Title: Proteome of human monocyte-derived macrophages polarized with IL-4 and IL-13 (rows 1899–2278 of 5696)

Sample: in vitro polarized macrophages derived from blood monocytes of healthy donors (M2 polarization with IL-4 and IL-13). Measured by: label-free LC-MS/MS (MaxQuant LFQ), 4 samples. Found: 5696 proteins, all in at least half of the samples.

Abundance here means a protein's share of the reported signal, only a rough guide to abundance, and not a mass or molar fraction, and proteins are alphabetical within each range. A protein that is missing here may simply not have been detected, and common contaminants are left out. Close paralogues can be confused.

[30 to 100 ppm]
gene	name
ABCC1	Multidrug resistance-associated protein 1
ABHD16A	Phosphatidylserine lipase ABHD16A
ABI3	ABI gene family member 3
ABRAXAS2	BRISC complex subunit Abraxas 2
ACADSB	Short/branched chain specific acyl-CoA dehydrogenase, mitochondrial
ACBD5	Acyl-CoA-binding domain-containing protein 5
ACOT13	Acyl-coenzyme A thioesterase 13
ACSF2	Medium-chain acyl-CoA ligase ACSF2, mitochondrial
ACSF3	Malonate--CoA ligase ACSF3, mitochondrial
ACSL5	Long-chain-fatty-acid--CoA ligase 5
ACTL6A	Actin-like protein 6A
ACY1	Aminoacylase-1
ADAM9	Disintegrin and metalloproteinase domain-containing protein 9
AGFG1	Arf-GAP domain and FG repeat-containing protein 1
AGK	Acylglycerol kinase, mitochondrial
AK3	GTP:AMP phosphotransferase AK3, mitochondrial
AK4	Adenylate kinase 4, mitochondrial
AKAP13	A-kinase anchor protein 13
ALDH6A1	Methylmalonate-semialdehyde/malonate-semialdehyde dehydrogenase [acylating], mitochondrial
ALG2	Alpha-1,3/1,6-mannosyltransferase ALG2
AP3S1	AP-3 complex subunit sigma-1
ARAF	Serine/threonine-protein kinase A-Raf
ARFGAP3	ADP-ribosylation factor GTPase-activating protein 3
ARFGEF2	Brefeldin A-inhibited guanine nucleotide-exchange protein 2
ARHGAP30	Rho GTPase-activating protein 30
ARHGEF6	Rho guanine nucleotide exchange factor 6
ARIH1	E3 ubiquitin-protein ligase ARIH1
ARL1	ADP-ribosylation factor-like protein 1
ARMC8	Armadillo repeat-containing protein 8
ARPIN	Arpin
ARSA	Arylsulfatase A
ATP5F1EP2/ATP5F1E	ATP synthase subunit epsilon-like protein, mitochondrial
ATP5MJ	ATP synthase F(0) complex subunit j, mitochondrial
BCAT2	Branched-chain-amino-acid aminotransferase, mitochondrial
BCL2L13	Bcl-2-like protein 13
BLMH	Bleomycin hydrolase
BMP2K	BMP-2-inducible protein kinase
C5AR1	C5a anaphylatoxin chemotactic receptor 1
CAMK2D	Calcium/calmodulin-dependent protein kinase type II subunit delta
CARD9	Caspase recruitment domain-containing protein 9
CASP4	Caspase-4
CASP7	Caspase-7
CCAR1	Cell division cycle and apoptosis regulator protein 1
CD274	Programmed cell death 1 ligand 1
CD276	CD276 antigen
CD2AP	CD2-associated protein
CDA	Cytidine deaminase
CDC5L	Cell division cycle 5-like protein
CELF1	CUGBP Elav-like family member 1
CHCHD2/CHCHD2P9	Coiled-coil-helix-coiled-coil-helix domain-containing protein 2
CHMP2A	Charged multivesicular body protein 2a
CHMP4A	Charged multivesicular body protein 4A
CIC	Protein capicua homolog
CISD1	CDGSH iron-sulfur domain-containing protein 1
CISD2	CDGSH iron-sulfur domain-containing protein 2
CLEC10A	C-type lectin domain family 10 member A
CLUH	Clustered mitochondria protein homolog
COMMD10	COMM domain-containing protein 10
COMMD3	COMM domain-containing protein 3
COPG2	Coatomer subunit gamma-2
COPS6	COP9 signalosome complex subunit 6
COX7C	Cytochrome c oxidase subunit 7C, mitochondrial
CRIP1	Cysteine-rich protein 1
CRK	Adapter molecule crk
CRLF3	Cytokine receptor-like factor 3
CSNK2A2	Casein kinase II subunit alpha'
CTNNA1	Catenin alpha-1
CUL1	Cullin-1
CUL3	Cullin-3
CUL4A	Cullin-4A
CYB5A	Cytochrome b5
CYBC1	Cytochrome b-245 chaperone 1
DAD1	Dolichyl-diphosphooligosaccharide--protein glycosyltransferase subunit DAD1
DARS2	Aspartate--tRNA ligase, mitochondrial
DCUN1D1	DCN1-like protein 1
DDRGK1	DDRGK domain-containing protein 1
DDX18	ATP-dependent RNA helicase DDX18
DDX21	Nucleolar RNA helicase 2
DDX23	Probable ATP-dependent RNA helicase DDX23
DDX42	ATP-dependent RNA helicase DDX42
DENND4B	DENN domain-containing protein 4B
DHCR7	7-dehydrocholesterol reductase
DIABLO	Diablo IAP-binding mitochondrial protein
DIP2B	Disco-interacting protein 2 homolog B
DKC1	H/ACA ribonucleoprotein complex subunit DKC1
DNAJC10	DnaJ homolog subfamily C member 10
DNMT1	DNA (cytosine-5)-methyltransferase 1
DRG1	Developmentally-regulated GTP-binding protein 1
DYNLRB1	Dynein light chain roadblock-type 1
EDF1	Endothelial differentiation-related factor 1
EEF1E1	Eukaryotic translation elongation factor 1 epsilon-1
EEFSEC	Selenocysteine-specific elongation factor
EIF2B1	Translation initiation factor eIF2B subunit alpha
EIF2B3	Translation initiation factor eIF2B subunit gamma
EIF2B5	Translation initiation factor eIF2B subunit epsilon
EMD	Emerin
ENG	Endoglin
ENOSF1	Mitochondrial enolase superfamily member 1
ENTPD1	Ectonucleoside triphosphate diphosphohydrolase 1
EPN1	Epsin-1
ERGIC1	Endoplasmic reticulum-Golgi intermediate compartment protein 1
EVI2B	Protein EVI2B
EXOC1	Exocyst complex component 1
EXOC2	Exocyst complex component 2
EXOC5	Exocyst complex component 5
EXOC7	Exocyst complex component 7
FAHD1	Oxaloacetate tautomerase FAHD1, mitochondrial
FAM114A2	Protein FAM114A2
FGD2	FYVE, RhoGEF and PH domain-containing protein 2
FGD3	FYVE, RhoGEF and PH domain-containing protein 3
FGL2	Fibroleukin
FHOD1	FH1/FH2 domain-containing protein 1
FYB1	FYN-binding protein 1
GABARAPL1	Gamma-aminobutyric acid receptor-associated protein-like 1
GALNS	N-acetylgalactosamine-6-sulfatase
GATAD2B	Transcriptional repressor p66-beta
GATM	Glycine amidinotransferase, mitochondrial
GBP2	Guanylate-binding protein 2
GFUS	GDP-L-fucose synthase
GGA2	ADP-ribosylation factor-binding protein GGA2
GGT5	Glutathione hydrolase 5 proenzyme
GHDC	GH3 domain-containing protein
GHITM	Growth hormone-inducible transmembrane protein
GIGYF2	GRB10-interacting GYF protein 2
GIMAP1	GTPase IMAP family member 1
GMPPA	Mannose-1-phosphate guanylyltransferase regulatory subunit alpha
GMPS	GMP synthase [glutamine-hydrolyzing]
GOLGA2	Golgin subfamily A member 2
GOLPH3	Golgi phosphoprotein 3
GOSR1	Golgi SNAP receptor complex member 1
GSTM1	Glutathione S-transferase Mu 1
H1-0	Histone H1.0
H1-10	Histone H1.10
H2AC21	Histone H2A type 2-B
HACD3	Very-long-chain (3R)-3-hydroxyacyl-CoA dehydratase 3
HDHD2	Haloacid dehalogenase-like hydrolase domain-containing protein 2
HECTD3	E3 ubiquitin-protein ligase HECTD3
HERC4	Probable E3 ubiquitin-protein ligase HERC4
HIBADH	3-hydroxyisobutyrate dehydrogenase, mitochondrial
HIBCH	3-hydroxyisobutyryl-CoA hydrolase, mitochondrial
HINT2	Adenosine 5'-monophosphoramidase HINT2
HINT3	Adenosine 5'-monophosphoramidase HINT3
HMGCS1	Hydroxymethylglutaryl-CoA synthase, cytoplasmic
HS1BP3	HCLS1-binding protein 3
HSD11B1	11-beta-hydroxysteroid dehydrogenase 1
HSDL2	Hydroxysteroid dehydrogenase-like protein 2
IDH3G	Isocitrate dehydrogenase [NAD] subunit gamma, mitochondrial
IDI1	Isopentenyl-diphosphate Delta-isomerase 1
IKBKG	NF-kappa-B essential modulator
IMPDH1	Inosine-5'-monophosphate dehydrogenase 1
ITGAL	Integrin alpha-L
ITPR1	Inositol 1,4,5-trisphosphate-gated calcium channel ITPR1
ITSN2	Intersectin-2
LBR	Delta(14)-sterol reductase LBR
LEMD2	LEM domain-containing protein 2
LGALS8	Galectin-8
LILRA6	Leukocyte immunoglobulin like receptor A6
LMF2	Lipase maturation factor 2
LPCAT1	Lysophosphatidylcholine acyltransferase 1
LSM2	U6 snRNA-associated Sm-like protein LSm2
LSM6	U6 snRNA-associated Sm-like protein LSm6
LZIC	Protein LZIC
MAD1L1	Mitotic spindle assembly checkpoint protein MAD1
MAN2A1	Alpha-mannosidase 2
MBOAT7	Membrane-bound acylglycerophosphatidylinositol O-acyltransferase MBOAT7
MCCC1	Methylcrotonoyl-CoA carboxylase subunit alpha, mitochondrial
MEMO1	Protein MEMO1
METAP2	Methionine aminopeptidase 2
MGST1	Microsomal glutathione S-transferase 1
MIA3	Transport and Golgi organization protein 1 homolog
MLKL	Mixed lineage kinase domain-like protein
MOSPD2	Motile sperm domain-containing protein 2
MPC2	Mitochondrial pyruvate carrier 2
MPDU1	Mannose-P-dolichol utilization defect 1 protein
MPST	3-mercaptopyruvate sulfurtransferase
MROH1	Maestro heat-like repeat-containing protein family member 1
MSR1	Macrophage scavenger receptor types I and II
MSRA	Mitochondrial peptide methionine sulfoxide reductase
MT-ATP6	ATP synthase F(0) complex subunit a
MTMR6	Phosphatidylinositol-3,5-bisphosphate 3-phosphatase MTMR6
MTX1	Metaxin-1
MTX2	Metaxin-2
MVD	Diphosphomevalonate decarboxylase
MX2	Interferon-induced GTP-binding protein Mx2
N4BP1	NEDD4-binding protein 1
NAA10	N-alpha-acetyltransferase 10
NAA50	N-alpha-acetyltransferase 50
NAPG	Gamma-soluble NSF attachment protein
NASP	Nuclear autoantigenic sperm protein
NAXE	NAD(P)H-hydrate epimerase
NCBP1	Nuclear cap-binding protein subunit 1
NDUFA12	NADH dehydrogenase [ubiquinone] 1 alpha subcomplex subunit 12
NDUFA7	NADH dehydrogenase [ubiquinone] 1 alpha subcomplex subunit 7
NDUFAF2	NADH dehydrogenase [ubiquinone] 1 alpha subcomplex assembly factor 2
NDUFB4	NADH dehydrogenase [ubiquinone] 1 beta subcomplex subunit 4
NDUFS5	NADH dehydrogenase [ubiquinone] iron-sulfur protein 5
NDUFS6	NADH dehydrogenase [ubiquinone] iron-sulfur protein 6, mitochondrial
NDUFS8	NADH dehydrogenase [ubiquinone] iron-sulfur protein 8, mitochondrial
NDUFV2	NADH dehydrogenase [ubiquinone] flavoprotein 2, mitochondrial
NEMF	Ribosome quality control complex subunit NEMF
NENF	Neudesin
NIT1	Deaminated glutathione amidase
NPTN	Neuroplastin
NUB1	NEDD8 ultimate buster 1
NUBP1	Cytosolic Fe-S cluster assembly factor NUBP1
NUCB2	Nucleobindin-2
NUP155	Nuclear pore complex protein Nup155
NUP205	Nuclear pore complex protein Nup205
NUP210	Nuclear pore membrane glycoprotein 210
NUP62	Nuclear pore glycoprotein p62
NUP98	Nuclear pore complex protein Nup98-Nup96
OPLAH	5-oxoprolinase
OS9	Protein OS-9
OSBPL9	Oxysterol-binding protein-related protein 9
OSGEP	tRNA N6-adenosine threonylcarbamoyltransferase
OTULIN	Ubiquitin thioesterase otulin
PACS1	Phosphofurin acidic cluster sorting protein 1
PCM1	Pericentriolar material 1 protein
PDE12	2',5'-phosphodiesterase 12
PDP1	[Pyruvate dehydrogenase [acetyl-transferring]]-phosphatase 1, mitochondrial
PFDN2	Prefoldin subunit 2
PFDN5	Prefoldin subunit 5
PGM3	Phosphoacetylglucosamine mutase
PGRMC2	Membrane-associated progesterone receptor component 2
PIK3CA	Phosphatidylinositol 4,5-bisphosphate 3-kinase catalytic subunit alpha isoform
PIK3CD	Phosphatidylinositol 4,5-bisphosphate 3-kinase catalytic subunit delta isoform
PIK3R4	Phosphoinositide 3-kinase regulatory subunit 4
PIN1	Peptidyl-prolyl cis-trans isomerase NIMA-interacting 1
PIP4K2C	Phosphatidylinositol 5-phosphate 4-kinase type-2 gamma
PIR	Pirin
PKN1	Serine/threonine-protein kinase N1
PLCB3	1-phosphatidylinositol 4,5-bisphosphate phosphodiesterase beta-3
PLGRKT	Plasminogen receptor (KT)
PLSCR1	Phospholipid scramblase 1
PMPCB	Mitochondrial-processing peptidase subunit beta
PMVK	Phosphomevalonate kinase
PNKD	Probable thioesterase PNKD
PNN	Pinin
PNPO	Pyridoxine-5'-phosphate oxidase
POFUT1	GDP-fucose protein O-fucosyltransferase 1
POLR2A	DNA-directed RNA polymerase II subunit RPB1
POLR2B	DNA-directed RNA polymerase II subunit RPB2
PPIL3	Peptidyl-prolyl cis-trans isomerase-like 3
PPM1A	Protein phosphatase 1A
PPM1B	Protein phosphatase 1B
PPM1G	Protein phosphatase 1G
PPP1R21	Protein phosphatase 1 regulatory subunit 21
PPP2R5D	Serine/threonine-protein phosphatase 2A 56 kDa regulatory subunit delta isoform
PPP6R1	Serine/threonine-protein phosphatase 6 regulatory subunit 1
PRKAG1	5'-AMP-activated protein kinase subunit gamma-1
PRMT5	Protein arginine N-methyltransferase 5
PRXL2A	Peroxiredoxin-like 2A
PSMF1	Proteasome inhibitor PI31 subunit
PSTPIP1	Proline-serine-threonine phosphatase-interacting protein 1
PTER	N-acetyltaurine hydrolase
PTGR1	Prostaglandin reductase 1
PTRHD1	Putative peptidyl-tRNA hydrolase PTRHD1
PURA	Transcriptional activator protein Pur-alpha
PYM1	Partner of Y14 and mago
RAB11FIP1	Rab11 family-interacting protein 1
RAB12	Ras-related protein Rab-12
RAB27A	Ras-related protein Rab-27A
RAB4B	Ras-related protein Rab-4B
RAB8B	Ras-related protein Rab-8B
RABGAP1	Rab GTPase-activating protein 1
RAD50	DNA repair protein RAD50
RAE1	mRNA export factor RAE1
RALB	Ras-related protein Ral-B
RBBP7	Histone-binding protein RBBP7
RCC1	Regulator of chromosome condensation
RCSD1	CapZ-interacting protein
REL	Proto-oncogene c-Rel
RELA	RELA protein
RETSAT	All-trans-retinol 13,14-reductase
RGS10	Regulator of G-protein signaling 10
RIPK1	Receptor-interacting serine/threonine-protein kinase 1
RMDN1	Regulator of microtubule dynamics protein 1
RMDN3	Regulator of microtubule dynamics protein 3
RNF114	E3 ubiquitin-protein ligase RNF114
RNF13	E3 ubiquitin-protein ligase RNF13
RPA3	Replication protein A 14 kDa subunit
RPE	Ribulose-phosphate 3-epimerase
RPS15A	Small ribosomal subunit protein uS8
RRAS	Ras-related protein R-Ras
RTN1	Reticulon-1
SART3	Spliceosome associated factor 3, U4/U6 recycling protein
SCAMP1	Secretory carrier-associated membrane protein 1
SCYL1	N-terminal kinase-like protein
SEC24A	Protein transport protein Sec24A
SEH1L	Nucleoporin SEH1
SELENOF	Selenoprotein F
SERPINB10	Serpin B10
SFXN1	Sideroflexin-1
SGTA	Small glutamine-rich tetratricopeptide repeat-containing protein alpha
SHMT1	Serine hydroxymethyltransferase, cytosolic
SIGLEC7	Sialic acid-binding Ig-like lectin 7
SIGLEC9	Sialic acid-binding Ig-like lectin 9
SIPA1	Signal-induced proliferation-associated protein 1
SKIC3	Superkiller complex protein 3
SLAMF8	SLAM family member 8
SLC25A20	Mitochondrial carnitine/acylcarnitine carrier protein
SLC30A1	Proton-coupled zinc antiporter SLC30A1
SLC31A1	High affinity copper uptake protein 1
SLC35F6	Solute carrier family 35 member F6
SLCO2B1	Solute carrier organic anion transporter family member 2B1
SMAP2	Stromal membrane-associated protein 2
SMU1	WD40 repeat-containing protein SMU1
SNAPIN	SNARE-associated protein Snapin
SNRPG/SNRPGP15	Small nuclear ribonucleoprotein G
SNTB1	Beta-1-syntrophin
SON	Protein SON
SPCS1	Signal peptidase complex subunit 1
SRGAP2B	SLIT-ROBO Rho GTPase-activating protein 2B
SRRM1	Serine/arginine repetitive matrix protein 1
SRSF5	Serine/arginine-rich splicing factor 5
STAMBP	STAM-binding protein
STK26	Serine/threonine-protein kinase 26
STMN1	Stathmin
STOML2	Stomatin-like protein 2, mitochondrial
STRN	Striatin
SULT1A4/SULT1A3	Sulfotransferase 1A4
SUN2	SUN domain-containing protein 2
SUPT6H	Transcription elongation factor SPT6
SYPL1	Synaptophysin-like protein 1
TACC1	Transforming acidic coiled-coil-containing protein 1
TBC1D15	TBC1 domain family member 15
TBCD	Tubulin-specific chaperone D
TBCE	Tubulin-specific chaperone E
TBK1	Serine/threonine-protein kinase TBK1
TCEA1	Transcription elongation factor A protein 1
TCERG1	Transcription elongation regulator 1
TEX264	Testis-expressed protein 264
TFG	Protein TFG
THOP1	Thimet oligopeptidase
TIAL1	Nucleolysin TIAR
TIMM50	Mitochondrial import inner membrane translocase subunit TIM50
TM9SF4	Transmembrane 9 superfamily member 4
TMCO1	Calcium load-activated calcium channel
TMED4	Transmembrane emp24 domain-containing protein 4
TMEM192	Transmembrane protein 192
TMEM30A	Cell cycle control protein 50A
TMX3	Protein disulfide-isomerase TMX3
TOMM40	Mitochondrial import receptor subunit TOM40 homolog
TOR4A	Torsin-4A
TP53I3	Quinone oxidoreductase PIG3
TRAPPC11	Trafficking protein particle complex subunit 11
TRAPPC3	Trafficking protein particle complex subunit 3
TRAPPC8	Trafficking protein particle complex subunit 8
TRIP12	E3 ubiquitin-protein ligase TRIP12
TRMT112	Multifunctional methyltransferase subunit TRM112-like protein
TSG101	Tumor susceptibility gene 101 protein
TSNAX	Translin-associated protein X
TST	Thiosulfate sulfurtransferase
TUBB2B	Tubulin beta-2B chain
TUBG1/TUBG2	Tubulin gamma-1 chain
TYROBP	TYRO protein tyrosine kinase-binding protein
UBE2L6	Ubiquitin/ISG15-conjugating enzyme E2 L6
UBE3A	Ubiquitin-protein ligase E3A
UBTF	Nucleolar transcription factor 1
UBXN6	UBX domain-containing protein 6
UCHL1	Ubiquitin carboxyl-terminal hydrolase isozyme L1
UCHL5	Ubiquitin carboxyl-terminal hydrolase isozyme L5
UFD1	Ubiquitin recognition factor in ER-associated degradation protein 1
UGDH	UDP-glucose 6-dehydrogenase
UMPS	Uridine 5'-monophosphate synthase
UPP1	Uridine phosphorylase 1
USP4	Ubiquitin carboxyl-terminal hydrolase 4
VCPIP1	Deubiquitinating protein VCPIP1
VPS26C	Vacuolar protein sorting-associated protein 26C
VPS45	Vacuolar protein sorting-associated protein 45
VPS4A	Vacuolar protein sorting-associated protein 4A
VPS51	Vacuolar protein sorting-associated protein 51 homolog
VWA5A	von Willebrand factor A domain-containing protein 5A
WDR37	WD repeat-containing protein 37
WDR44	WD repeat-containing protein 44
XPO7	Exportin-7
YTHDF3	YTH domain-containing family protein 3
ZFYVE26	Zinc finger FYVE domain-containing protein 26
ZNF207	BUB3-interacting and GLEBS motif-containing protein ZNF207
ZNF516	Zinc finger protein 516